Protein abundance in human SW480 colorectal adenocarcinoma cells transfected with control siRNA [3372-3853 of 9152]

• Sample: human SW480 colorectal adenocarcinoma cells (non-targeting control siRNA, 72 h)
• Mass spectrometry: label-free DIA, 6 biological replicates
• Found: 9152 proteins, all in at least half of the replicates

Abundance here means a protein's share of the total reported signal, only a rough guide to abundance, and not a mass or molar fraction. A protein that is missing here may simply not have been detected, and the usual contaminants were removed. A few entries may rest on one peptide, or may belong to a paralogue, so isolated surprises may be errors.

rank	symbol	protein id	amount (ppm)
3372	DESI1	Q6ICB0	48
3373	PDHX	O00330	48
3374	INTS3	Q68E01	48
3375	LRPAP1	P30533	48
3376	CSNK1D	P48730	48
3377	FLOT2	Q14254	48
3378	LYRM2	Q9NU23	48
3379	SKIC3	Q6PGP7	48
3380	BRI3BP	Q8WY22	48
3381	PEX14	O75381	48
3382	CHAF1B	Q13112	48
3383	PITHD1	Q9GZP4	48
3384	NIPSNAP3A	Q9UFN0	48
3385	DLGAP4	Q9Y2H0	48
3386	LNPK	Q9C0E8	48
3387	CDC123	O75794	48
3388	FUT8	Q9BYC5	48
3389	ATL2	Q8NHH9	48
3390	FOXRED1	Q96CU9	48
3391	MRPL18	Q9H0U6	48
3392	TRIP12	Q14669	47
3393	PPP1R10	Q96QC0	47
3394	PHPT1	Q9NRX4	47
3395	STAM2	O75886	47
3396	DOCK5	Q9H7D0	47
3397	MORC2	Q9Y6X9	47
3398	TRIM4	Q9C037	47
3399	SNX17	Q15036	47
3400	GOLPH3	Q9H4A6	47
3401	SLC1A4	P43007	47
3402	HMGCS2	P54868	47
3403	ASF1B	Q9NVP2	47
3404	TSPYL1	Q9H0U9	47
3405	RBM15	Q96T37	47
3406	HEXIM1	O94992	47
3407	MTX1	Q13505	47
3408	DCAKD	Q8WVC6	47
3409	FAM210A	Q96ND0	47
3410	HMGN3	Q15651	47
3411	RAC2	P15153	47
3412	SORBS2	O94875	47
3413	FAM91A1	Q658Y4	47
3414	MOSPD2	Q8NHP6	47
3415	ALKBH5	Q6P6C2	47
3416	MRPL40	Q9NQ50	47
3417	ALDH16A1	Q8IZ83	47
3418	WDR62	O43379	47
3419	RDH13	Q8NBN7	47
3420	PCF11	O94913	47
3421	RAD54L2	Q9Y4B4	47
3422	GMPPA	Q96IJ6	47
3423	COX6A1	P12074	47
3424	PLK1	P53350	47
3425	SDC1	P18827	47
3426	EPHX2	P34913	47
3427	UBE2G2	P60604	47
3428	MORC3	Q14149	47
3429	RAP1GDS1	P52306	47
3430	FBXO2	Q9UK22	47
3431	SRXN1	Q9BYN0	47
3432	NQO2	P16083	47
3433	CD47	Q08722	47
3434	MMAB	Q96EY8	47
3435	PLCG2	P16885	47
3436	AHNAK2	Q8IVF2	47
3437	STAT3	P40763	47
3438	UPF3B	Q9BZI7	47
3439	LRBA	P50851	47
3440	PRKD2	Q9BZL6	47
3441	FHL2	Q14192	47
3442	NT5C3A	Q9H0P0	47
3443	UFC1	Q9Y3C8	47
3444	NUDT16	Q96DE0	46
3445	TRMT1	Q9NXH9	46
3446	HMGN2	P05204	46
3447	CHMP4A	Q9BY43	46
3448	VAC14	Q08AM6	46
3449	DDRGK1	Q96HY6	46
3450	SLC38A5	Q8WUX1	46
3451	IL13RA1	P78552	46
3452	KMT2D	O14686	46
3453	LZIC	Q8WZA0	46
3454	PML	P29590	46
3455	CLIP2	Q9UDT6	46
3456	TMX4	Q9H1E5	46
3457	GIPC1	O14908	46
3458	DDX51	Q8N8A6	46
3459	ANK2	Q01484	46
3460	KYAT1	Q16773	46
3461	DBT	P11182	46
3462	SOAT1	P35610	46
3463	NT5DC1	Q5TFE4	46
3464	MSTO1	Q9BUK6	46
3465	MMUT	P22033	46
3466	CD99	P14209	46
3467	UGCG	Q16739	46
3468	RPS6KA4	O75676	46
3469	NSMCE3	Q96MG7	46
3470	PSME3IP1	Q9GZU8	46
3471	QRICH1	Q2TAL8	46
3472	TTI1	O43156	46
3473	RIPK1	Q13546	46
3474	WASHC5	Q12768	46
3475	GTF3C2	Q8WUA4	46
3476	NAA35	Q5VZE5	46
3477	PI4K2A	Q9BTU6	46
3478	ZNF706	Q9Y5V0	46
3479	GABARAPL2	P60520	46
3480	ARPC1A	Q92747	46
3481	NUMBL	Q9Y6R0	46
3482	AKAP8L	Q9ULX6	46
3483	SPC25	Q9HBM1	46
3484	CLASP2	O75122	46
3485	TRMT61A	Q96FX7	46
3486	PTTG1IP	P53801	46
3487	MRPS18B	Q9Y676	46
3488	SRPK2	P78362	46
3489	DPY19L1	Q2PZI1	46
3490	CCDC9	Q9Y3X0	46
3491	AGMAT	Q9BSE5	46
3492	SCAF11	Q99590	46
3493	TTI2	Q6NXR4	46
3494	ANKFY1	Q9P2R3	46
3495	STRN4	Q9NRL3	45
3496	CDC42BPB	Q9Y5S2	45
3497	TUBGCP2	Q9BSJ2	45
3498	DR1	Q01658	45
3499	DNAJC10	Q8IXB1	45
3500	SUZ12	Q15022	45
3501	VPS45	Q9NRW7	45
3502	PLD3	Q8IV08	45
3503	DHRS7B	Q6IAN0	45
3504	NDUFB1	O75438	45
3505	GTF3C3	Q9Y5Q9	45
3506	YY1	P25490	45
3507	IER5	Q5VY09	45
3508	NEBL	O76041	45
3509	OARD1	Q9Y530	45
3510	WDR6	Q9NNW5	45
3511	KIN	O60870	45
3512	ARR3	P36575	45
3513	TSPAN13	O95857	45
3514	MT-ND4	P03905	45
3515	CPT2	P23786	45
3516	EXOSC5	Q9NQT4	45
3517	TRMT5	Q32P41	45
3518	NT5DC3	Q86UY8	45
3519	OTULIN	Q96BN8	45
3520	RPP38	P78345	45
3521	MRPS5	P82675	45
3522	TMX3	Q96JJ7	45
3523	RAB23	Q9ULC3	45
3524	GPC1	P35052	45
3525	OCLN	Q16625	45
3526	TMEM165	Q9HC07	45
3527	ALPP	P05187	45
3528	AHCTF1	Q8WYP5	45
3529	DHX35	Q9H5Z1	45
3530	TELO2	Q9Y4R8	45
3531	NOM1	Q5C9Z4	45
3532	ENDOD1	O94919	45
3533	MSL3	Q8N5Y2	45
3534	ETV6	P41212	45
3535	ZGPAT	Q8N5A5	45
3536	METTL9	Q9H1A3	45
3537	DHX33	Q9H6R0	45
3538	SEZ6L2	Q6UXD5	45
3539	NOL3	O60936	45
3540	DSG2	Q14126	45
3541	TMEM14C	Q9P0S9	45
3542	TMA16	Q96EY4	45
3543	FDX1	P10109	45
3544	CCDC137	Q6PK04	45
3545	PPFIA1	Q13136	45
3546	SLC27A4	Q6P1M0	45
3547	PRRC2B	Q5JSZ5	44
3548	BCKDHA	P12694	44
3549	MOSPD1	Q9UJG1	44
3550	GMPR2	Q9P2T1	44
3551	ALDH3A2	P51648	44
3552	NCBP3	Q53F19	44
3553	GOLGB1	Q14789	44
3554	HIKESHI	Q53FT3	44
3555	SLC12A7	Q9Y666	44
3556	ARMC8	Q8IUR7	44
3557	AGO1	Q9UL18	44
3558	MRPL3	P09001	44
3559	SCAF1	Q9H7N4	44
3560	DERL1	Q9BUN8	44
3561	GOSR1	O95249	44
3562	TMEM160	Q9NX00	44
3563	TEAD1	P28347	44
3564	LAMTOR2	Q9Y2Q5	44
3565	HGH1	Q9BTY7	44
3566	TSC22D1	Q15714	44
3567	MAP3K9	P80192	44
3568	ACAD8	Q9UKU7	44
3569	UBR5	O95071	44
3570	ZC3HC1	Q86WB0	44
3571	CHMP7	Q8WUX9	44
3572	GRN	P28799	44
3573	ASCC2	Q9H1I8	44
3574	EHMT1	Q9H9B1	44
3575	KRI1	Q8N9T8	44
3576	TPD52L1	Q16890	44
3577	OVCA2	Q8WZ82	44
3578	BPNT2	Q9NX62	44
3579	GTPBP10	A4D1E9	44
3580	PPP4R2	Q9NY27	44
3581	ATP5MJ	P56378	43
3582	UBE2J1	Q9Y385	43
3583	RRN3	Q9NYV6	43
3584	CEP250	Q9BV73	43
3585	TRAM1	Q15629	43
3586	EDC3	Q96F86	43
3587	ANAPC4	Q9UJX5	43
3588	LEMD3	Q9Y2U8	43
3589	SNRNP27	Q8WVK2	43
3590	PCSK9	Q8NBP7	43
3591	LAMTOR4	Q0VGL1	43
3592	NFYC	Q13952	43
3593	ARFGAP3	Q9NP61	43
3594	PIGU	Q9H490	43
3595	SPECC1	Q5M775	43
3596	SDF4	Q9BRK5	43
3597	GNAQ	P50148	43
3598	LRCH4	O75427	43
3599	CNNM3	Q8NE01	43
3600	INTS1	Q8N201	43
3601	C1orf122	Q6ZSJ8	43
3602	IRAK1	P51617	43
3603	FMC1	Q96HJ9	43
3604	LENG1	Q96BZ8	43
3605	DENND2A	Q9ULE3	43
3606	ZC3HAV1L	Q96H79	43
3607	RBBP9	O75884	43
3608	RAPGEF2	Q9Y4G8	43
3609	MED24	O75448	43
3610	UACA	Q9BZF9	43
3611	RAB4A	P20338	43
3612	UBL5	Q9BZL1	43
3613	DPF2	Q92785	43
3614	NFKB1	P19838	43
3615	SETX	Q7Z333	43
3616	ATL1	Q8WXF7	43
3617	PHIP	Q8WWQ0	43
3618	RMDN1	Q96DB5	43
3619	RRP8	O43159	43
3620	NCAPH2	Q6IBW4	43
3621	TAF9	Q16594	43
3622	SBNO1	A3KN83	43
3623	USP47	Q96K76	43
3624	EMC8	O43402	43
3625	PDCD4	Q53EL6	43
3626	SOWAHC	Q53LP3	43
3627	RNF123	Q5XPI4	43
3628	GINS4	Q9BRT9	43
3629	MECR	Q9BV79	43
3630	NUDT19	A8MXV4	43
3631	ZC3H13	Q5T200	43
3632	DPP7	Q9UHL4	43
3633	SCAMP2	O15127	43
3634	WDR4	P57081	43
3635	ANKRD28	O15084	43
3636	FYCO1	Q9BQS8	43
3637	APEX2	Q9UBZ4	43
3638	RTF2	Q9BY42	42
3639	NADSYN1	Q6IA69	42
3640	ETNK1	Q9HBU6	42
3641	EPN1	Q9Y6I3	42
3642	UNC13D	Q70J99	42
3643	SEC24A	O95486	42
3644	NF1	P21359	42
3645	ASPSCR1	Q9BZE9	42
3646	ATG7	O95352	42
3647	ILKAP	Q9H0C8	42
3648	WIPI2	Q9Y4P8	42
3649	UAP1	Q16222	42
3650	RAB40C	Q96S21	42
3651	ABCC1	P33527	42
3652	CARNMT1	Q8N4J0	42
3653	DENND4A	Q7Z401	42
3654	FCF1	Q9Y324	42
3655	PSME4	Q14997	42
3656	IKBIP	Q70UQ0	42
3657	TOR1B	O14657	42
3658	XPC	Q01831	42
3659	RAB11FIP1	Q6WKZ4	42
3660	SMTN	P53814	42
3661	C8orf33	Q9H7E9	42
3662	MACROH2A2	Q9P0M6	42
3663	KIF22	Q14807	42
3664	NDUFS4	O43181	42
3665	PALM2AKAP2	Q9Y2D5	42
3666	GTF2B	Q00403	42
3667	CYP2S1	Q96SQ9	42
3668	IGFBP7	Q16270	42
3669	SMARCB1	Q12824	42
3670	CLCN7	P51798	42
3671	FDFT1	P37268	42
3672	HMGCL	P35914	42
3673	NOP53	Q9NZM5	42
3674	RNASET2	O00584	42
3675	ARL6IP1	Q15041	42
3676	SMARCD2	Q92925	42
3677	CETN2	P41208	42
3678	MSH3	P20585	42
3679	CEP55	Q53EZ4	42
3680	SVIL	O95425	42
3681	LLGL1	Q15334	42
3682	ITGA1	P56199	41
3683	MTA3	Q9BTC8	41
3684	CCDC97	Q96F63	41
3685	DNAH7	Q8WXX0	41
3686	MRPS24	Q96EL2	41
3687	COG2	Q14746	41
3688	CNOT2	Q9NZN8	41
3689	BABAM1	Q9NWV8	41
3690	RIDA	P52758	41
3691	MAK16	Q9BXY0	41
3692	S100A16	Q96FQ6	41
3693	LIMK1	P53667	41
3694	METTL2B	Q6P1Q9	41
3695	HMCES	Q96FZ2	41
3696	DOCK7	Q96N67	41
3697	SLC27A2	O14975	41
3698	ATXN3	P54252	41
3699	ELMO3	Q96BJ8	41
3700	BCAR3	O75815	41
3701	CDA	P32320	41
3702	ZDHHC5	Q9C0B5	41
3703	ADARB1	P78563	41
3704	PEX1	O43933	41
3705	ELP4	Q96EB1	41
3706	SMYD3	Q9H7B4	41
3707	CYSTM1	Q9H1C7	41
3708	FAM83G	A6ND36	41
3709	MADD	Q8WXG6	41
3710	GCC2	Q8IWJ2	41
3711	SHOC2	Q9UQ13	41
3712	TTC27	Q6P3X3	41
3713	C19orf53	Q9UNZ5	41
3714	EMC6	Q9BV81	41
3715	QPRT	Q15274	41
3716	FAM107B	Q9H098	41
3717	ERCC3	P19447	41
3718	RAB13	P51153	41
3719	CTNNAL1	Q9UBT7	41
3720	SRSF5	Q13243	41
3721	ACBD7	Q8N6N7	41
3722	GATAD2A	Q86YP4	41
3723	DUSP12	Q9UNI6	41
3724	KIFC1	Q9BW19	41
3725	NEURL4	Q96JN8	41
3726	GRIPAP1	Q4V328	41
3727	PPP1R8	Q12972	41
3728	PTPRJ	Q12913	41
3729	TOR4A	Q9NXH8	41
3730	BRK1	Q8WUW1	41
3731	ATP6V0A2	Q9Y487	41
3732	DCUN1D3	Q8IWE4	41
3733	PTRH1	Q86Y79	41
3734	PCTP	Q9UKL6	41
3735	TANC1	Q9C0D5	41
3736	PSMG3	Q9BT73	41
3737	DNTTIP1	Q9H147	41
3738	ATM	Q13315	41
3739	CBX8	Q9HC52	41
3740	TMEM192	Q8IY95	41
3741	DDX20	Q9UHI6	41
3742	ERBB2	P04626	41
3743	TOX4	O94842	41
3744	STK25	O00506	41
3745	OPA3	Q9H6K4	41
3746	FN3K	Q9H479	41
3747	NDUFB8	O95169	41
3748	TAOK1	Q7L7X3	41
3749	MED23	Q9ULK4	41
3750	CDC42BPG	Q6DT37	41
3751	GCSH	P23434	40
3752	EMC4	Q5J8M3	40
3753	KIFBP	Q96EK5	40
3754	ATP6V0C	P27449	40
3755	GALNT2	Q10471	40
3756	CHEK1	O14757	40
3757	FNDC3A	Q9Y2H6	40
3758	UTP3	Q9NQZ2	40
3759	HLCS	P50747	40
3760	UBE2G1	P62253	40
3761	TP53I3	Q53FA7	40
3762	TRIP11	Q15643	40
3763	SGTB	Q96EQ0	40
3764	MRPS12	O15235	40
3765	GBF1	Q92538	40
3766	ZC3H14	Q6PJT7	40
3767	ELP5	Q8TE02	40
3768	ERLEC1	Q96DZ1	40
3769	ENDOG	Q14249	40
3770	STAM	Q92783	40
3771	CCDC9B	Q6ZUT6	40
3772	POLR3B	Q9NW08	40
3773	MRPL57	Q9BQC6	40
3774	ZC3H18	Q86VM9	40
3775	ATPAF1	Q5TC12	40
3776	CHUK	O15111	40
3777	CDCA8	Q53HL2	40
3778	SLC67A1	Q96BI1	40
3779	PPP4R3B	Q5MIZ7	40
3780	KLC3	Q6P597	40
3781	UNG	P13051	40
3782	BOLA3	Q53S33	40
3783	TDRD7	Q8NHU6	40
3784	MAD1L1	Q9Y6D9	40
3785	TAMM41	Q96BW9	40
3786	FAH	P16930	40
3787	HSPA13	P48723	40
3788	RNF40	O75150	40
3789	COPS7A	Q9UBW8	40
3790	EME1	Q96AY2	39
3791	GMFB	P60983	39
3792	ARMT1	Q9H993	39
3793	SLMAP	Q14BN4	39
3794	MAPRE2	Q15555	39
3795	CERS6	Q6ZMG9	39
3796	AAMDC	Q9H7C9	39
3797	CYTH3	O43739	39
3798	TP53BP1	Q12888	39
3799	SLC25A17	O43808	39
3800	NR2F2	P24468	39
3801	GGT5	P36269	39
3802	MVK	Q03426	39
3803	COG3	Q96JB2	39
3804	HARS2	P49590	39
3805	BTF3L4	Q96K17	39
3806	SLC35F2	Q8IXU6	39
3807	UTP11	Q9Y3A2	39
3808	SPG21	Q9NZD8	39
3809	BCAP29	Q9UHQ4	39
3810	ANXA1	P04083	39
3811	RPS19BP1	Q86WX3	39
3812	RPP25L	Q8N5L8	39
3813	AKT1	P31749	39
3814	METTL13	Q8N6R0	39
3815	SLC17A5	Q9NRA2	39
3816	PAK1IP1	Q9NWT1	39
3817	PVR	P15151	39
3818	AP1S2	P56377	39
3819	ROCK1	Q13464	39
3820	SLC35A2	P78381	39
3821	PHRF1	Q9P1Y6	39
3822	RANBP17	Q9H2T7	39
3823	YAF2	Q8IY57	39
3824	POLR2F	P61218	39
3825	CIP2A	Q8TCG1	39
3826	BAG3	O95817	39
3827	VPS51	Q9UID3	39
3828	DCP1A	Q9NPI6	39
3829	SPRY4	Q9C004	39
3830	SAP130	Q9H0E3	39
3831	TOE1	Q96GM8	39
3832	TERF2	Q15554	39
3833	LIMS3/LIMS4	P0CW19	39
3834	ENAH	Q8N8S7	39
3835	WDR26	Q9H7D7	39
3836	TSTD1	Q8NFU3	39
3837	PPIP5K2	O43314	39
3838	MPHOSPH10	O00566	39
3839	LEO1	Q8WVC0	39
3840	NFYB	P25208	38
3841	OS9	Q13438	38
3842	SURF6	O75683	38
3843	ABHD6	Q9BV23	38
3844	ADD3	Q9UEY8	38
3845	SNCG	O76070	38
3846	RWDD4	Q6NW29	38
3847	SELENOH	Q8IZQ5	38
3848	CDC34	P49427	38
3849	TUBGCP3	Q96CW5	38
3850	TRUB1	Q8WWH5	38
3851	EARS2	Q5JPH6	38
3852	LLPH	Q9BRT6	38
3853	PHLDA3	Q9Y5J5	38